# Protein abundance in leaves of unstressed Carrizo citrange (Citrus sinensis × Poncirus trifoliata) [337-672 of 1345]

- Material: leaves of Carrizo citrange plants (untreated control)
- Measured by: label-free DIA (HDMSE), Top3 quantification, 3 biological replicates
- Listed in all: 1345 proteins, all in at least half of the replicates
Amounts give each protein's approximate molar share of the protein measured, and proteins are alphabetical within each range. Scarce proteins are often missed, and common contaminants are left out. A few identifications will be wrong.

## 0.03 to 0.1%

| gene or accession | description |
| --- | --- |
| atpE | ATP synthase epsilon chain, chloroplastic |
| NP_001275779.1 | Citrate synthase |
| NP_001275780.1 | Expansin 2 precursor |
| NP_001275807.1 | Hap3-like protein |
| NP_001275827.1 | Phospholipase d alpha |
| NP_001275845.1 | Beta-galactosidase |
| P49043 | Vacuolar-processing enzyme |
| petD | Cytochrome b6-f complex subunit 4 |
| rpl14 | Large ribosomal subunit protein uL14c |
| rps11 | Small ribosomal subunit protein uS11c |
| rps16 | Small ribosomal subunit protein bS16c |
| rps8 | Small ribosomal subunit protein uS8c |
| XP_006464208.1 | Glucan 1,3-beta-glucosidase a-like |
| XP_006464229.1 | Annexin d2 |
| XP_006464371.1 | Nad-dependent malic enzyme 62 kda isoform, mitochondrial |
| XP_006464501.1 | Probable atp synthase 24 kda subunit, mitochondrial |
| XP_006464717.1 | Protochlorophyllide reductase, chloroplastic |
| XP_006464740.1 | Uncharacterized protein loc102621218 |
| XP_006464959.1 | 26s proteasome regulatory subunit 6b homolog |
| XP_006464969.1 | Cbs domain-containing protein cbsx3, mitochondrial |
| XP_006465164.1 | 60s ribosomal protein l7-2-like |
| XP_006465346.1 | Caffeoyl-coa o-methyltransferase 5-like |
| XP_006465548.1 | Heat shock 70 kda protein 14 |
| XP_006465718.1 | Gdsl esterase/lipase apg-like |
| XP_006465791.1 | 26s proteasome regulatory subunit 7 |
| XP_006465804.1 | Alanine aminotransferase 2, mitochondrial |
| XP_006465805.1 | Proteasome subunit alpha type-5 |
| XP_006465903.1 | Subtilisin-like protease sbt1.4 |
| XP_006465989.1 | Dihydrolipoyllysine-residue acetyltransferase component 2 of pyruvate dehydrogenase complex, mitochondrial |
| XP_006466286.1 | 14-3-3-like protein gf14 kappa isoform x1 |
| XP_006466290.1 | Protein curvature thylakoid 1d, chloroplastic isoform x2 |
| XP_006466391.1 | Malate dehydrogenase, glyoxysomal |
| XP_006466394.1 | Tubulin alpha chain |
| XP_006466432.1 | Mitochondrial outer membrane protein porin 2 |
| XP_006466586.1 | Caffeoyl-coa o-methyltransferase-like |
| XP_006466607.1 | Red chlorophyll catabolite reductase, chloroplastic |
| XP_006466784.1 | Succinate dehydrogenase ubiquinone flavoprotein subunit, mitochondrial |
| XP_006466861.1 | Peroxidase 72 |
| XP_006466877.1 | Thioredoxin h-type |
| XP_006466909.1 | Probable serine protease eda2 |
| XP_006467060.1 | Probable acyl-activating enzyme 2 |
| XP_006467325.1 | Multicystatin |
| XP_006467339.1 | Fumarylacetoacetase |
| XP_006467421.1 | Putative lactoylglutathione lyase |
| XP_006467448.1 | peroxisomal (S)-2-hydroxy-acid oxidase-like isoform X1 |
| XP_006467485.1 | 60S ribosomal protein L18a isoform X1 |
| XP_006467653.1 |  |
| XP_006467672.1 | Gdsl esterase/lipase at5g45910 |
| XP_006467770.1 | 30s ribosomal protein s5, chloroplastic |
| XP_006467960.1 | cysteine-rich repeat secretory protein 38-like |
| XP_006467989.1 | Thiamine thiazole synthase 2, chloroplastic |
| XP_006468078.1 | Csc1-like protein erd4 |
| XP_006468216.2 | non-classical arabinogalactan protein 31-like |
| XP_006468308.1 | Ferredoxin--nadp reductase, root isozyme, chloroplastic |
| XP_006468671.1 | ferredoxin-thioredoxin reductase, variable chain-like |
| XP_006468702.1 | 50s ribosomal protein l15, chloroplastic |
| XP_006468875.1 | V-type proton atpase subunit c |
| XP_006468892.1 | Probable alpha-mannosidase at5g13980 isoform x2 |
| XP_006468965.1 | Monothiol glutaredoxin-s7, chloroplastic |
| XP_006468991.1 | Aspartate aminotransferase, mitochondrial-like |
| XP_006469024.1 | 14-3-3-like protein d isoform x5 |
| XP_006469071.1 | Fasciclin-like arabinogalactan protein 13 |
| XP_006469140.1 | Isoflavone reductase homolog pcber-like isoform x2 |
| XP_006469141.1 | Isoflavone reductase homolog pcber-like |
| XP_006469316.1 | Phosphoglucomutase, cytoplasmic |
| XP_006469342.1 | Photosystem i reaction center subunit xi, chloroplastic |
| XP_006469385.1 | Glyoxylate/succinic semialdehyde reductase 1 isoform x1 |
| XP_006469397.1 | Subtilisin-like protease sbt5.3 isoform x1 |
| XP_006469512.1 | Heat shock protein 90-6, mitochondrial |
| XP_006469671.1 | Dihydrolipoyllysine-residue succinyltransferase component of 2-oxoglutarate dehydrogenase complex 1, mitochondrial-like isoform x1 |
| XP_006469709.1 | Peroxidase 3 |
| XP_006469925.1 | 60S ribosomal protein L14-1-like |
| XP_006469979.1 | Prohibitin-3, mitochondrial |
| XP_006470076.1 | 50s ribosomal protein l27, chloroplastic |
| XP_006470286.1 | Glutaredoxin-like |
| XP_006470306.1 | Adp-ribosylation factor 1 |
| XP_006470331.1 | Protease do-like 1, chloroplastic isoform x2 |
| XP_006470414.1 | 5-methyltetrahydropteroyltriglutamate--homocysteine methyltransferase |
| XP_006470746.1 | uncharacterized protein At5g48480-like |
| XP_006471255.1 | Nascent polypeptide-associated complex subunit alpha-like protein 1 |
| XP_006471283.1 | 3-oxo-Delta(4,5)-steroid 5-beta-reductase-like isoform X2 |
| XP_006471284.1 | 3-oxo-Delta(4,5)-steroid 5-beta-reductase-like isoform X1 |
| XP_006471366.1 | Flagellar radial spoke protein 5 isoform x1 |
| XP_006471624.1 | Atp-dependent clp protease proteolytic subunit 4, chloroplastic |
| XP_006471636.1 | Pectin acetylesterase 8 |
| XP_006471739.1 | Cysteine synthase |
| XP_006472133.1 | 60s ribosomal protein l18-2 |
| XP_006472233.1 | Uncharacterized protein loc102631030 |
| XP_006472237.1 | Psbp domain-containing protein 1, chloroplastic isoform x1 |
| XP_006472507.1 | 14-3-3-like protein b |
| XP_006472543.1 | 28 kDa ribonucleoprotein, chloroplastic |
| XP_006472571.1 | 14-3-3-like protein isoform x2 |
| XP_006472594.1 | 14-3-3 protein 7 |
| XP_006472794.1 | Delta-aminolevulinic acid dehydratase, chloroplastic |
| XP_006472814.1 | Proteasome subunit beta type-3-a |
| XP_006472827.1 | Uncharacterized protein loc102617553 |
| XP_006472922.1 | Alcohol dehydrogenase 1 isoform x1 |
| XP_006473010.1 | Annexin d2-like |
| XP_006473049.1 | Fructose-1,6-bisphosphatase, cytosolic |
| XP_006473096.1 | Peroxidase 12 |
| XP_006473157.1 | uncharacterized protein OsI_027940-like |
| XP_006473233.1 | Atp synthase subunit delta, chloroplastic |
| XP_006473247.1 | Patellin-3 |
| XP_006473373.1 | Uncharacterized protein loc102624674 |
| XP_006473427.1 | 30s ribosomal protein s9, chloroplastic |
| XP_006473528.1 | Gamma carbonic anhydrase 1, mitochondrial |
| XP_006473530.1 | Proteasome subunit alpha type-1-b |
| XP_006473536.1 | 50s ribosomal protein l31, chloroplastic |
| XP_006473584.1 | Cysteine proteinase 15a-like |
| XP_006473745.1 | T-complex protein 1 subunit beta |
| XP_006473783.1 | Small nuclear ribonucleoprotein smd3b |
| XP_006473845.1 | cysteine protease XCP2 |
| XP_006474288.1 | 60s ribosomal protein l7-2 |
| XP_006474427.1 | eukaryotic initiation factor 4A-15-like |
| XP_006474428.1 | eukaryotic initiation factor 4A-11 isoform X2 |
| XP_006474557.1 | Probable pectinesterase/pectinesterase inhibitor 12 |
| XP_006474580.1 | Sucrose synthase |
| XP_006474714.1 | 40s ribosomal protein s29 |
| XP_006474917.1 | 30s ribosomal protein s10, chloroplastic |
| XP_006475065.1 | Aconitate hydratase, cytoplasmic |
| XP_006475086.1 | Reactive intermediate deaminase a, chloroplastic isoform x2 |
| XP_006475174.1 | Late embryogenesis abundant protein lea14-a |
| XP_006475256.1 | Multiple organellar rna editing factor 9, chloroplastic |
| XP_006475335.1 | Proteasome subunit alpha type-2-a |
| XP_006475476.1 | Nucleosome assembly protein 1,3 isoform x2 |
| XP_006475562.1 | 60s ribosomal protein l9 |
| XP_006475811.1 | Nadh-cytochrome b5 reductase-like protein |
| XP_006476261.1 | 50s ribosomal protein l11, chloroplastic |
| XP_006476377.1 | Nucleoside diphosphate kinase iii, chloroplastic/mitochondrial-like |
| XP_006476445.1 | V-type proton atpase subunit e |
| XP_006476478.1 | Reticulon-like protein b2 |
| XP_006476500.1 | Monodehydroascorbate reductase, chloroplastic/mitochondrial |
| XP_006476504.1 | Heat shock protein 83-like |
| XP_006476548.1 | Probable aquaporin pip1-2 |
| XP_006476644.1 | Delta-1-pyrroline-5-carboxylate dehydrogenase 12a1, mitochondrial isoform x1 |
| XP_006477015.1 | Elongation factor 1-delta 1 |
| XP_006477112.1 | Rgg repeats nuclear rna binding protein a isoform x1 |
| XP_006477146.1 | Peroxisomal acyl-coenzyme a oxidase 1 |
| XP_006477256.1 | Elongation factor g-2, chloroplastic |
| XP_006477460.1 | Malate dehydrogenase, chloroplastic |
| XP_006477653.1 | Chaperone protein clpb1 |
| XP_006477669.1 | Atp synthase subunit gamma, mitochondrial |
| XP_006477708.1 | Udp-arabinopyranose mutase 3 |
| XP_006477928.1 | Heme-binding protein 2 |
| XP_006477979.1 | Probable glutathione s-transferase |
| XP_006478134.1 | Kunitz trypsin inhibitor 2 |
| XP_006478135.1 | Kunitz trypsin inhibitor 2-like |
| XP_006478166.1 | Cytochrome c1-2, heme protein, mitochondrial isoform x1 |
| XP_006478246.1 | Uncharacterized protein loc102619889 isoform x1 |
| XP_006478435.1 | Probable lrr receptor-like serine/threonine-protein kinase at4g36180 |
| XP_006478491.1 | Guanosine nucleotide diphosphate dissociation inhibitor 2 |
| XP_006478505.1 | 60s ribosomal protein l9-like isoform x1 |
| XP_006478536.2 | Crocetin glucosyltransferase, chloroplastic-like |
| XP_006478547.1 | 2-alkenal reductase (nadp(+)-dependent)-like |
| XP_006478593.1 | Endochitinase ep3-like |
| XP_006478719.1 | Probable fructokinase-4 |
| XP_006478751.1 | 60s ribosomal protein l38 |
| XP_006478917.1 | Anthranilate n-methyltransferase-like isoform x1 |
| XP_006478981.1 | Gdsl esterase/lipase at5g18430 |
| XP_006478996.1 | Anthranilate n-methyltransferase-like isoform x2 |
| XP_006479048.1 | Apyrase 2 |
| XP_006479108.1 | Glutamate dehydrogenase 1 |
| XP_006479409.1 | Alcohol dehydrogenase class-3 |
| XP_006479601.1 | NADH dehydrogenase ubiquinone flavoprotein 2, mitochondrial |
| XP_006479626.1 | 2-methyl-6-phytyl-1,4-hydroquinone methyltransferase, chloroplastic |
| XP_006479970.1 | 60s ribosomal protein l22-2 |
| XP_006480012.1 | Fumarate hydratase 1, mitochondrial |
| XP_006480049.2 | Protein disulfide-isomerase like 2-1 |
| XP_006480183.1 | 26s proteasome regulatory subunit 4 homolog a |
| XP_006480324.1 | Rhicadhesin receptor |
| XP_006480336.1 | Pectin acetylesterase 10-like |
| XP_006480432.1 | Isopentenyl-diphosphate delta-isomerase i |
| XP_006480546.1 | Glutathione s-transferase l3-like |
| XP_006480549.1 | Glutathione s-transferase l3-like |
| XP_006480695.1 | Phosphoglycolate phosphatase 1b, chloroplastic |
| XP_006480755.1 | Histone h2a |
| XP_006480941.1 | 60s ribosomal protein l35a-1 |
| XP_006481016.1 | clathrin light chain 3-like |
| XP_006481028.1 | Uncharacterized protein loc102629866 isoform x1 |
| XP_006481040.1 | Probable pyridoxal 5'-phosphate synthase subunit pdx1 |
| XP_006481267.1 | 2,3-bisphosphoglycerate-independent phosphoglycerate mutase |
| XP_006481492.1 | Isocitrate dehydrogenase nad catalytic subunit 5, mitochondrial |
| XP_006481676.1 | 40s ribosomal protein s5 |
| XP_006481678.1 | 40S ribosomal protein S28 |
| XP_006481701.1 | Secoisolariciresinol dehydrogenase-like |
| XP_006481919.1 | Pyruvate kinase 1, cytosolic |
| XP_006481984.1 | Proteasome subunit alpha type-3 |
| XP_006481991.1 | Nascent polypeptide-associated complex subunit alpha-like protein 1 |
| XP_006482120.1 | Glutamine synthetase nodule isozyme |
| XP_006482162.1 | Atp-dependent clp protease proteolytic subunit 3, chloroplastic |
| XP_006482243.1 | 40s ribosomal protein s7 |
| XP_006482294.1 | Allene oxide cyclase, chloroplastic |
| XP_006482407.1 | Stress-response a/b barrel domain-containing protein up3 |
| XP_006482576.1 | tubulin alpha-2 chain isoform X1 |
| XP_006482726.1 | Alpha-1,4 glucan phosphorylase l isozyme, chloroplastic/amyloplastic |
| XP_006482732.1 | Probable mitochondrial-processing peptidase subunit beta, mitochondrial |
| XP_006482844.1 | 60s ribosomal protein l6-like |
| XP_006482850.1 | Uncharacterized protein loc102610407 |
| XP_006482870.1 | Carotenoid 9,10(9',10')-cleavage dioxygenase 1 |
| XP_006482883.1 | Atp synthase subunit o, mitochondrial |
| XP_006483023.1 | Gem-like protein 5 |
| XP_006483030.1 | Pyruvate dehydrogenase e1 component subunit beta-1, mitochondrial |
| XP_006483230.1 | Mitochondrial outer membrane protein porin of 36 kda |
| XP_006483231.1 | Hypersensitive-induced response protein 2 isoform x2 |
| XP_006483312.1 | Uncharacterized protein loc102608149 |
| XP_006483536.1 | Probable phospholipid hydroperoxide glutathione peroxidase |
| XP_006483828.1 | Aldehyde dehydrogenase family 2 member b7, mitochondrial |
| XP_006483854.1 | Carbonic anhydrase 2 isoform x3 |
| XP_006484064.1 | Nadh dehydrogenase ubiquinone flavoprotein 1, mitochondrial |
| XP_006484070.1 | Proteasome subunit beta type-5-like isoform x2 |
| XP_006484084.1 | 60s ribosomal protein l17-2 |
| XP_006484235.1 | Probable udp-arabinopyranose mutase 2 |
| XP_006484274.1 | Heat shock protein 90-5, chloroplastic |
| XP_006484295.1 | 6-phosphogluconate dehydrogenase, decarboxylating 3 |
| XP_006484480.1 | mitochondrial import receptor subunit TOM40-1 |
| XP_006484516.1 | Thioredoxin x, chloroplastic |
| XP_006484530.1 | Porphobilinogen deaminase, chloroplastic |
| XP_006484538.1 | Serine carboxypeptidase-like 35 |
| XP_006484542.1 | Photosystem ii stability/assembly factor hcf136, chloroplastic isoform x1 |
| XP_006484596.1 | Alcohol dehydrogenase-like 2 |
| XP_006484597.1 | uncharacterized protein LOC102628651 isoform X1 |
| XP_006484785.1 | Uncharacterized protein loc102608828 isoform x1 |
| XP_006484806.1 | Peptidyl-prolyl cis-trans isomerase fkbp62 |
| XP_006485004.1 | Uncharacterized oxidoreductase at1g06690, chloroplastic isoform x1 |
| XP_006485059.1 | Calnexin homolog |
| XP_006485097.1 | Probable alpha-mannosidase at5g13980 isoform x3 |
| XP_006485181.1 | Protein strictosidine synthase-like 4-like |
| XP_006485234.1 | Pyruvate kinase 1, cytosolic-like |
| XP_006485687.1 | Probable aquaporin pip2-5 |
| XP_006485914.1 | Methylesterase 1-like |
| XP_006486048.1 | Psbp-like protein 1, chloroplastic |
| XP_006486127.1 | cytochrome b-c1 complex subunit 8 |
| XP_006486297.1 | Clathrin heavy chain 1 |
| XP_006486398.1 | Ribulose bisphosphate carboxylase/oxygenase activase, chloroplastic isoform x2 |
| XP_006486615.1 | Isocitrate dehydrogenase nad regulatory subunit 1, mitochondrial isoform x1 |
| XP_006486723.1 | Probable aquaporin pip2-8 |
| XP_006487011.1 | D-3-phosphoglycerate dehydrogenase 1, chloroplastic |
| XP_006487020.1 | Cyclase-like protein 1 |
| XP_006487045.1 | Caffeoyl-coa o-methyltransferase |
| XP_006487115.1 | Methylcrotonoyl-coa carboxylase beta chain, mitochondrial isoform x1 |
| XP_006487137.1 | glycine-rich RNA-binding protein-like |
| XP_006487220.1 | Probable aldo-keto reductase 2 |
| XP_006487370.1 | Probable beta-d-xylosidase 5 |
| XP_006487939.1 | 60s ribosomal protein l10a-3 |
| XP_006488017.1 | xyloglucan endotransglucosylase/hydrolase protein 31 |
| XP_006488027.1 | Lactoylglutathione lyase isoform x1 |
| XP_006488039.1 | Cell division cycle protein 48 homolog |
| XP_006488094.1 | 60s ribosomal protein l12 |
| XP_006488102.1 | Protein disulfide isomerase-like 1-4 isoform x1 |
| XP_006488105.2 | 4-hydroxy-3-methylbut-2-en-1-yl diphosphate synthase (ferredoxin), chloroplastic |
| XP_006488120.1 | Beta-galactosidase 8 |
| XP_006488427.1 | 17.3 kDa class I heat shock protein-like |
| XP_006488428.1 | 18.1 kda class i heat shock protein |
| XP_006488528.1 | Peptidyl-prolyl cis-trans isomerase cyp20-1 |
| XP_006488552.1 | Ran-binding protein 1 homolog a-like |
| XP_006488790.1 | 30s ribosomal protein s1, chloroplastic |
| XP_006488932.1 | Mitochondrial dicarboxylate/tricarboxylate transporter dtc |
| XP_006489055.1 | 60s ribosomal protein l22-2-like |
| XP_006489168.1 | Acyl carrier protein 1, chloroplastic |
| XP_006489328.1 | Glucose-1-phosphate adenylyltransferase large subunit 3, chloroplastic/amyloplastic |
| XP_006489340.1 | 40s ribosomal protein s16 |
| XP_006489391.1 | Cysteine synthase-like isoform x1 |
| XP_006489431.1 | Proteasome subunit beta type-2-a |
| XP_006489533.1 | Ureidoglycolate hydrolase isoform x1 |
| XP_006489579.1 | Basic 7s globulin-like |
| XP_006489702.1 | 60s ribosomal protein l14-2 |
| XP_006489870.1 | S-formylglutathione hydrolase |
| XP_006490024.1 | Peptide methionine sulfoxide reductase a1 |
| XP_006490240.1 | 40s ribosomal protein s13 |
| XP_006490248.1 | Enolase-like isoform x2 |
| XP_006490268.1 | embryo-specific protein ATS3B-like |
| XP_006490276.1 | Subtilisin-like protease sbt1.3 |
| XP_006490289.1 | Phosphoglucomutase, chloroplastic |
| XP_006490629.1 | 40s ribosomal protein s10-1 |
| XP_006490960.1 | Probable carboxylesterase 8 |
| XP_006491046.1 | Nad-dependent malic enzyme 59 kda isoform, mitochondrial |
| XP_006491165.1 | Probable polygalacturonase |
| XP_006491177.1 | 50s ribosomal protein l5, chloroplastic |
| XP_006491220.1 | Protein curvature thylakoid 1a, chloroplastic |
| XP_006491252.1 | Rhodanese-like domain-containing protein 4, chloroplastic isoform x2 |
| XP_006491364.1 | granule-bound starch synthase 1, chloroplastic/amyloplastic |
| XP_006491370.1 | 28 kda ribonucleoprotein, chloroplastic |
| XP_006491492.1 | 40s ribosomal protein s6 |
| XP_006491500.3 | Glucan endo-1,3-beta-glucosidase, acidic-like |
| XP_006491502.1 | Glucan endo-1,3-beta-glucosidase, basic isoform-like |
| XP_006491592.1 | Sorbitol dehydrogenase-like |
| XP_006491817.1 | Uncharacterized protein loc102607698 |
| XP_006492343.1 | Atp-dependent clp protease proteolytic subunit 5, chloroplastic |
| XP_006492439.1 | Pectin acetylesterase 6-like |
| XP_006492530.1 | Selenium-binding protein 3 |
| XP_006492657.1 | Enoyl-acyl-carrier-protein reductase nadh, chloroplastic |
| XP_006492671.1 | peroxidase 15-like |
| XP_006492673.1 | Peroxidase 15-like |
| XP_006492717.1 | Ervatamin-c |
| XP_006492784.1 | 60s ribosomal protein l5 |
| XP_006492896.1 | Ankyrin repeat domain-containing protein 2b-like |
| XP_006493028.1 | Cell division cycle protein 48 homolog |
| XP_006493288.1 | Beta-xylosidase/alpha-l-arabinofuranosidase 2 |
| XP_006493344.1 | 40s ribosomal protein s12 |
| XP_006493424.1 | Succinate--coa ligase adp-forming subunit alpha, mitochondrial |
| XP_006493453.1 | Uncharacterized protein loc102621850 |
| XP_006493458.1 | Aspartyl protease family protein at5g10770 |
| XP_006493539.1 | Aquaporin tip1-1 |
| XP_006493557.1 | Tropinone reductase homolog at5g06060-like |
| XP_006493585.1 | Delta-1-pyrroline-5-carboxylate synthase-like isoform x2 |
| XP_006493629.1 | Endochitinase ep3-like |
| XP_006494575.1 | Isocitrate dehydrogenase nadp |
| XP_006494720.1 | Linoleate 13s-lipoxygenase 2-1, chloroplastic |
| XP_006494810.1 | Act domain-containing protein ds12, chloroplastic isoform x2 |
| XP_015380686.1 | Peptidyl-prolyl cis-trans isomerase cyp20-3, chloroplastic isoform x3 |
| XP_015383148.2 | Low quality protein, 50s ribosomal protein l12, chloroplastic |
| XP_015383442.1 | LOW QUALITY PROTEIN, probable glutamyl endopeptidase, chloroplastic |
| XP_015385345.1 | Probable polygalacturonase |
| XP_015385397.1 | Pgr5-like protein 1a, chloroplastic isoform x1 |
| XP_015385412.1 | pectinesterase inhibitor 10-like |
| XP_015388168.1 | Triosephosphate isomerase, cytosolic |
| XP_015389903.1 | Low quality protein, caffeic acid 3-o-methyltransferase 2 |
| XP_024947899.1 | Bifunctional bis(5'-adenosyl)-triphosphatase/adenylylsulfatase fhit-like |
| XP_024948062.1 | cyanate hydratase-like isoform X2 |
| XP_024949577.1 | Pectin acetylesterase 8-like |
| XP_024950001.1 | 2-alkenal reductase (NADP(+)-dependent)-like |
| XP_024950163.1 | Uncharacterized protein loc112496878, partial |
| XP_024950574.1 | Berberine bridge enzyme-like 21 |
| XP_024950799.1 | Low quality protein, 40s ribosomal protein s2-4, partial |
| XP_024951727.1 | D-3-phosphoglycerate dehydrogenase 3, chloroplastic-like |
| XP_024952186.1 | Serine carboxypeptidase-like 2 isoform x1 |
| XP_024952812.1 | Low quality protein, annexin d1-like |
| XP_024953060.1 | Biotin carboxylase 2, chloroplastic isoform x2 |
| XP_024953398.1 | Nadp-dependent malic enzyme |
| XP_024954443.1 | Fh protein interacting protein fip2 isoform x3 |
| XP_024955252.1 | Chitinase 4-like |
| XP_024956321.1 | caffeic acid 3-O-methyltransferase-like |
| XP_024958000.1 | 60S ribosomal protein L30 |
| XP_024958197.1 | 50s ribosomal protein l9, chloroplastic |
| XP_024958601.1 | Atp-dependent 6-phosphofructokinase 4, chloroplastic isoform x3 |
| YP_740499.1 | Ribosomal protein s12 (chloroplast) |